# Homo sapiens PASK (PAS domain-containing serine/threonine-protein kinase)

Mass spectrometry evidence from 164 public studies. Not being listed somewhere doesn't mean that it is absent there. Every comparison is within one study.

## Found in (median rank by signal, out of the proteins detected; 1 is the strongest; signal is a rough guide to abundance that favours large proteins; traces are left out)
- T2 cells	no. 1400 of 4700 (1 study)
- MelJuSo cells	no. 2100 of 6700 (1 study)
- RC-K8 cells	no. 2300 of 7800 (1 study)
- KBM-7 cells	no. 2300 of 7500 (1 study)
- testis	no. 2300 of 5700 (1 study)
- AML cells	no. 2600 of 6200 (2 studies, 2300 to 3000)
- T cells	no. 2500 of 4900 (2 studies, 2300 to 2700)
- MEG-01 cells	no. 3100 of 7400 (1 study)
- 1321N1 cells	no. 3700 of 11000 (1 study)
- NT2-D1 cells	no. 2500 of 4800 (1 study)
- hESC-derived organoids	no. 3100 of 7200 (1 study)
- THP-1 macrophages	no. 3000 of 6300 (2 studies, 1800 to 4200)
- HL-60 cells	no. 2900 of 5900 (1 study)
- brain organoids (Homo sapiens with Oropouche virus)	no. 2800 of 5200 (1 study)
- sperm	no. 2800 of 5000 (3 studies, 2400 to 3500)
- D283 Med cells	no. 4000 of 9600 (1 study)
- prostate cancer cells	no. 4100 of 9600 (1 study)
- induced pluripotent stem cells	no. 3700 of 7800 (12 studies, middle half 3300 to 4800)
- NALM-6 cells	no. 3900 of 8100 (1 study)
- OCI-Ly1 cells	no. 3900 of 7900 (1 study)
- OVCAR-8 cells	no. 3400 of 6000 (1 study)
- fibroblasts	no. 3800 of 7600 (1 study)
- colon cancer cells	no. 3600 of 6100 (1 study)
- OPM-2 cells	no. 4100 of 8100 (1 study)
- MDA-MB-468 cells	no. 4800 of 11000 (1 study)
- K562 cells	no. 4100 of 7900 (4 studies, 340 to 4900)
- Jurkat cells	no. 4100 of 7500 (8 studies, middle half 4000 to 4500)
- COR-L24 cells	no. 4300 of 8500 (1 study)
- BLM cells	no. 4100 of 7700 (1 study)
- K029A cells	no. 3900 of 6600 (1 study)
- TEX cells	no. 3900 of 6800 (1 study)
- LP-1 cells	no. 4300 of 8100 (1 study)
- MV4-11 cells	no. 3900 of 6700 (3 studies, 2900 to 6000)
- HEK293 cells	no. 4400 of 8200 (11 studies, middle half 4100 to 5400)
- SK-MEL-28 cells	no. 5000 of 11000 (1 study)
- HAP1 cells	no. 4300 of 7900 (4 studies, 580 to 5400)
- Ishikawa cells	no. 4000 of 6800 (1 study)
- embryonic stem cells	no. 4400 of 8100 (4 studies, 3600 to 5000)
- THP-1 cells	no. 4000 of 6600 (2 studies, 3900 to 4100)
- HCT116 cells	no. 4400 of 7900 (8 studies, middle half 4100 to 5100)
- vertebra bone marrow	no. 3600 of 5400 (1 study)
- JJN-3 cells	no. 4600 of 8400 (1 study)
- LS180 cells	no. 5200 of 11000 (1 study)
- A2780 cells	no. 4300 of 7300 (1 study)
- stem cell-derived cerebral organoids	no. 3700 of 5600 (1 study)
- A549 cells	no. 4500 of 7900 (1 study)
- medulloblastoma	no. 4400 of 7700 (2 studies, 3700 to 5100)
- 22Rv1 cells	no. 4300 of 7300 (1 study)
- iPSC-derived midbrain progenitor cells	no. 4200 of 6700 (1 study)
- lymphoma cell lines	no. 4900 of 9100 (1 study)
- MOLT-4 cells	no. 4000 of 6100 (1 study)
- HMy2.C1R cells	no. 4600 of 7700 (1 study)
- germinal vesicle oocytes	no. 4000 of 6000 (1 study)
- foreskin fibroblasts	no. 4900 of 9000 (1 study)
- MM.1S cells	no. 4800 of 8300 (1 study)
- THP-1 macrophages (Homo sapiens with Vaccinia virus)	no. 4500 of 7200 (1 study)
- U937 cells	no. 4500 of 7300 (1 study)
- HEK293T cells	no. 4600 of 7700 (8 studies, middle half 4500 to 4800)
- Huh7 cells	no. 5400 of 10000 (2 studies, 4300 to 6500)
- A673 cells	no. 4200 of 6300 (1 study)
- LPS141 cells	no. 4800 of 8200 (1 study)
- embryoid bodies	no. 4500 of 7200 (1 study)
- ML-2 cells	no. 4100 of 5800 (1 study)
- NCI-H1975 cells	no. 4800 of 7900 (1 study)
- OCI-AML2 cells	no. 4200 of 6100 (1 study)
- iPSC-derived cardiac cells	no. 4500 of 6800 (1 study)
- VCaP cells	no. 4600 of 7100 (1 study)
- SK-MEL-147 cells	no. 4900 of 8000 (1 study)
- A375 cells	no. 5300 of 9000 (1 study)
- KCNR cells	no. 5200 of 8700 (1 study)
- umbilical vein endothelial cells	no. 4500 of 6500 (1 study)
- 1BR3-hTERT cells	no. 4800 of 7400 (1 study)
- NCI-H929 cells	no. 5200 of 8500 (1 study)
- PANC-1 cells	no. 4700 of 6800 (2 studies, 4000 to 5300)
- HepG2 cells	no. 5100 of 8200 (3 studies, 3000 to 5700)
- medulloblastoma tumor	no. 5200 of 8300 (1 study)
- NCI-H1568 cells	no. 4900 of 7200 (1 study)
- MDA-MB-231 cells	no. 5600 of 9400 (1 study)
- Mast97 cells	no. 5500 of 8700 (1 study)
- iPSC-derived neuronal cells	no. 5100 of 7600 (1 study)
- Merkel cell carcinoma xenograft tumor (Homo sapiens with Mus musculus)	no. 6200 of 11000 (1 study)
- MAST109 cells	no. 5600 of 8700 (1 study)
- RKO cells	no. 5200 of 7400 (1 study)
- iPSC-derived cardiomyocytes	no. 5600 of 8600 (2 studies, 4100 to 7200)
- U2OS cells	no. 5500 of 8000 (1 study)
- trophectoderm-like cells	no. 5700 of 8600 (1 study)
- A431 cells	no. 5500 of 7900 (1 study)
- NCI-H2030 cells	no. 5500 of 7900 (1 study)
- HEK293 Flp-In cells	no. 5700 of 8400 (1 study)
- SH-SY5Y cells	no. 6000 of 9400 (4 studies, 4500 to 6500)

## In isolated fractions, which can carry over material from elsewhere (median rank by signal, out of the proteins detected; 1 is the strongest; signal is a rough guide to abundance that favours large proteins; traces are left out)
- BLaER1 cells, chromatin	no. 1300 of 4800 (1 study)

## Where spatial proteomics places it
- actin cytoskeleton, cytosol	HEK293 cells
- cytosol	HEK293 cells

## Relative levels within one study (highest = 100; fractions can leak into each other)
- haematopoietic and lymphoid cancer cell lines 100, bone cancer cell lines 74, breast cancer cell lines 53, soft tissue cancer cell lines 53, down to biliary tract cancer cell lines 25
- LCC2 cells 100, MCF7 cells 76, BT-549 cells 73, HCC1187 cells 62, down to HCC1937 cells 38
- HCT116 cells 100, HEK293T cells 86, U2OS cells 49, RPE1 cells 48
- Jurkat cells 100, BLM cells 81, LPS141 cells 61, NCI-H1975 cells 57, down to SK-MEL-2 cells 31
- fractions of neural stem cells: cytosol 100, whole 82, nucleus 30

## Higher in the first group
- 22Rv1 prostate cancer cells vs benign RWPE-1 cells, both in MEM — human 22Rv1 prostate cancer cells vs human RWPE-1 benign prostate epithelial cells — 2.5-fold (n=3)
- 96 h after BCR stimulation vs before stimulation — primary chronic lymphocytic leukemia B cells from peripheral blood of patients, cultured ex vivo — 3.6-fold (n=6)
- orthochromatic stage vs polychromatophilic stage — FACS-sorted erythroid cells from in vitro differentiation of human CD34+ hematopoietic stem and progenitor cells — 21-fold (n=4)
- iPSC 201B7 vs parental dermal fibroblasts — human induced pluripotent stem cells 201B7 vs human dermal fibroblasts HDF1388 in culture — quantified only in iPSC (n=3)
- RNF19B activation vs non-targeting control, both after CTL019 CAR-T cells — human JeKo-1 mantle cell lymphoma cells with CRISPR activation — 4.4-fold (n=3)
- pitavastatin plus GGPP vs pitavastatin alone, in BRAF-inhibitor resistant cells — human K029A melanoma cells — 1.3-fold (n=3)
- large cell neuroendocrine carcinoma vs adenocarcinoma — early-stage non-small cell lung cancer tumours — 1.3-fold (n=10)
- long-term estrogen deprivation vs parental regular medium — human MCF7 breast cancer cells — 1.6-fold (n=3)

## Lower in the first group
- EBV infection (2 days) vs uninfected — primary B cells isolated from human peripheral blood and cultured — 1.6-fold (n=3)
- cortical organoids (IDMA medium) vs undifferentiated iPSCs — 10-week cortical organoids differentiated from human induced pluripotent stem cells vs human induced pluripotent stem cells (UCLiOO017-A-1 line) — 3.3-fold (n=3)
- covalent PIN1 inhibitor CL41 vs DMSO — cultured human cells — 1.3-fold (n=2)
- embryoid body differentiation vs undifferentiated stem cells — embryoid bodies differentiated from human HS980 embryonic stem cells vs human HS980 embryonic stem cells — 1.3-fold (n=3)
- gefitinib-resistant HCC827/GR vs parental HCC827 — human HCC827 lung adenocarcinoma cells — quantified only in HCC827 parental (n=3)
- doxycycline-induced SPG7 E409Q vs uninduced (DMSO) — human HEK cells with inducible His-tagged SPG7 — 1.6-fold (n=5)
- MG132 vs DMSO in cysteine-free medium — human HEK293T cells — 1.9-fold (n=4)
- PHD2 and GSTP1 double knockout vs control — human HT29 colorectal cancer cells — 2.2-fold (n=3)
- Inflachromene (5 days) vs untreated — proliferative early-passage human IMR90 lung fibroblasts — quantified only in untreated (n=3)
- DMAG-17 (3 days) vs untreated — proliferative early-passage human IMR90 lung fibroblasts — 3.3-fold (n=3)
- hydrogen peroxide (2 h, lysed 24 h later) vs untreated — proliferative early-passage human IMR90 lung fibroblasts — 1.8-fold (n=3)
- induced hepatocytes vs iPSCs, both control — induced hepatocytes differentiated from human iPSCs in culture vs human induced pluripotent stem cells — 11-fold (n=5)
- Ngn2-induced neurons (18 days) vs hiPSCs — human hiPSC-derived Ngn2-induced neurons vs human hiPSCs — 6.2-fold (n=2)
- day 1 vs day 0 of neuronal differentiation — H9 human embryonic stem cells differentiating into induced neurons by NGN2 induction — 1.5-fold (n=2)
- day 2 vs day 0 of neuronal differentiation — H9 human embryonic stem cells differentiating into induced neurons by NGN2 induction — 1.7-fold (n=2)
- day 4 vs day 0 of neuronal differentiation — H9 human embryonic stem cells differentiating into induced neurons by NGN2 induction — 2.2-fold (n=2)
- day 6 vs day 0 of neuronal differentiation — H9 human embryonic stem cells differentiating into induced neurons by NGN2 induction — 1.7-fold (n=2); this study has 3 more such comparisons
- day 7 of neuronal induction vs undifferentiated iPSCs — human iPSC-derived cells carrying doxycycline-inducible NGN2, cultured feeder-free — 4.6-fold (n=3)
- day 14 of neuronal induction vs undifferentiated iPSCs — human iPSC-derived cells carrying doxycycline-inducible NGN2, cultured feeder-free — 3.6-fold (n=3)
- day 60 vs day 5 of maturation, wild type — human iPSC-derived cardiomyocytes — 3-fold (n=3)
- day 17 of differentiation vs day 0 — human induced pluripotent stem cells differentiated into keratinocytes in culture — 4.1-fold (n=5)
- day 3 of neuronal differentiation vs undifferentiated iPSCs — human KOLF2.1J iPSCs differentiated into neurons in culture — 1.8-fold (n=5)
- day 7 of neuronal differentiation vs undifferentiated iPSCs — human KOLF2.1J iPSCs differentiated into neurons in culture — 9.4-fold (n=5)
- day 10 of neuronal differentiation vs undifferentiated iPSCs — human KOLF2.1J iPSCs differentiated into neurons in culture — 19-fold (n=5)
- day 14 of neuronal differentiation vs undifferentiated iPSCs — human KOLF2.1J iPSCs differentiated into neurons in culture — 21-fold (n=5); this study has 2 more such comparisons
- day 5 vs day 0 of doxycycline-induced NGN3 differentiation — human NGN3-inducible iPSC-derived neurons (NGN3m line) differentiated in culture — quantified only in Day 0 (n=3)
- day 5 vs day 3 of doxycycline-induced NGN3 differentiation — human NGN3-inducible iPSC-derived neurons (NGN3m line) differentiated in culture — quantified only in Day 3 (n=3)
- day 4 of differentiation vs day 0 iPSCs — human Ff-I01 iPSCs differentiated into hepatocyte-like cells in 2D culture — 2.2-fold (n=2)
- day 7 of differentiation vs day 0 iPSCs — human Ff-I01 iPSCs differentiated into hepatocyte-like cells in 2D culture — 3.6-fold (n=3)
- day 9 of differentiation vs day 0 iPSCs — human Ff-I01 iPSCs differentiated into hepatocyte-like cells in 2D culture — 2.7-fold (n=3)
- day 11 of differentiation vs day 0 iPSCs — human Ff-I01 iPSCs differentiated into hepatocyte-like cells in 2D culture — 3.5-fold (n=3); this study has 3 more such comparisons
- chronic BRAF-inhibitor resistant vs parental, both DMSO-treated — human K029A melanoma cells — 3.7-fold (n=3)
- day 15 of differentiation vs day 0, wild type — human LUHMES cells differentiated towards neurons in culture — 1.6-fold (n=3)
- doxycycline-induced CDS2 knockout vs DMSO vehicle — human OMM2.5 uveal melanoma cells expressing Cas9 with a doxycycline-inducible CDS2 sgRNA — 2.1-fold (n=3)
- PC3 prostate cancer cells vs benign RWPE-1 cells, both in MEM — human PC3 prostate cancer cells vs human RWPE-1 benign prostate epithelial cells — quantified only in RWPE-1 MEM (n=3)
- differentiation for 10 days vs undifferentiated, wild type — human SH-SY5Y neuroblastoma cells — 2.6-fold (n=3)
- acidic pH 6.4 vs pH 7.4, both in hypoxia — human SW1222 colorectal cancer cells — 1.6-fold (n=3)
- TBXT-inhibiting DARPin D4 vs control DARPin E3_5, both with non-targeting sgRNA — human UM-Chor1 chordoma cells expressing Cas9 — 2.3-fold (n=3)
- TBXT-inhibiting DARPin D4 vs control DARPin E3_5, both with IGFBP3 knockout — human UM-Chor1 chordoma cells expressing Cas9 — 2-fold (n=3)

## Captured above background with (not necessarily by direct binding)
- FLAG-RSK3 pull-down vs empty FLAG vector pull-down — anti-FLAG pull-downs from human 293GP cells — quantified only in FLAG-RSK3 (n=3)
- HA-SARS-CoV ORF3b pull-down vs control pull-down — anti-HA pull-downs from human A549 cells expressing HA-tagged viral proteins — quantified only in SARS ORF3b (n=4)
- PLK1-3HA pull-down vs control pull-down — anti-HA pull-downs from human cultured cells arrested in mitosis with nocodazole and treated with BI-2536 — 15-fold (n=6)
- BirA*-FLAG-HDLBP induced (doxycycline) vs uninduced, both with biotin — streptavidin pull-downs of biotinylated proteins from human HEK293 Flp-In T-REx cells carrying BirA*-FLAG-HDLBP — quantified only in HDLBP BioID (n=2)
- BirA*-PHF21A pull-down vs BirA*-NLS — streptavidin pull-downs from human HEK293T cells transiently expressing BirA* fusion proteins — 3.5-fold (n=3)
- GFP-TRIB3 pull-down vs GFP alone — anti-GFP pull-downs from human HEK293T cells transiently expressing GFP-fusion proteins — 81-fold (n=3)
- GFP-TRIB3 N-terminal deletion pull-down vs GFP alone — anti-GFP pull-downs from human HEK293T cells transiently expressing GFP-fusion proteins — 90-fold (n=3)
- GFP-TRIB3 C-terminal deletion pull-down vs GFP alone — anti-GFP pull-downs from human HEK293T cells transiently expressing GFP-fusion proteins — 110-fold (n=3)
- PSMA4-BirA* pull-down vs BirA* alone — streptavidin pull-downs from human HEK293T (Flp-In T-REx 293) cells with tetracycline-induced expression of the biotin ligase BirA*, grown with biotin — 3.5-fold (n=4)
- PSMC2-BirA* pull-down vs BirA* alone — streptavidin pull-downs from human HEK293T (Flp-In T-REx 293) cells with tetracycline-induced expression of the biotin ligase BirA*, grown with biotin — 4-fold (n=4)
- TRMT112-BirA* pull-down vs eGFP-BirA* — BioID streptavidin pull-downs from human HEK293T cells — 2.3-fold (n=5)
- wild-type TTP-APEX2 pull-down vs GFP-APEX2 control — streptavidin pull-downs of APEX2-labelled proteins from doxycycline-induced human HEK293T cells expressing APEX2 fusion constructs — 2-fold (n=3)
- EV RNA-tagged pull-down vs control, 3 h co-incubation — RNA-binding protein pull-downs from human Jurkat T cells co-incubated with EVs from RBE cells — 3.8-fold (n=3)

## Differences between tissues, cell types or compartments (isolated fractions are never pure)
- nucleus vs cytosol, resting cells — Homo sapiens CD4+ T cells — 2.6-fold lower (n=3)
- membrane/organelle fraction vs cytosol, resting cells — Homo sapiens CD4+ T cells — 2.3-fold lower (n=3)
- FOXJ1-positive vs FOXJ1-negative epithelium — laser-microdissected epithelial cells from human fallopian tube lesions and high-grade serous carcinoma — 2.3-fold higher (n=25)
- foreskin fibroblasts vs H9 embryonic stem cells — Homo sapiens — 1.4-fold lower (n=3)
- foreskin fibroblasts vs HS980 embryonic stem cells — Homo sapiens — 1.6-fold lower (n=3)
- HUVECs vs iPSCs — Homo sapiens — quantified only in iPSC (n=3)
- nucleus vs whole cell input — human neural stem cells — 2.4-fold lower (n=4)
- nucleus vs cytosol — human neural stem cells — 3.1-fold lower (n=4)

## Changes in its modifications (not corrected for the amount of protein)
- S524 phosphorylation (Q96RG2): DYRK1A(WT)-SFB overexpression vs parental — human RPE-1 retinal pigment epithelial cells — 2.4-fold lower (n=4)
- S524 phosphorylation (Q96RG2): kinase-dead DYRK1A(K188R)-SFB vs wild-type DYRK1A-SFB overexpression — human RPE-1 retinal pigment epithelial cells — 2.8-fold higher (n=4)
- S939 phosphorylation (Q96RG2): 8 days vs 0 min of differentiation — human pluripotent stem cells differentiating into cerebral organoids — 1.4-fold lower (n=4)